## Daphnia magna APZ42_016346 (Cadherin-23)

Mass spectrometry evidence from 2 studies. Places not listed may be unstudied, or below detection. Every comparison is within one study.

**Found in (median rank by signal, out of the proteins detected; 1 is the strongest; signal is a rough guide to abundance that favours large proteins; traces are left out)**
- whole body	#950 of 4400 (1 study)
- gut	#1600 of 5000 (1 study)
- whole organism	#1300 of 2300 (1 study)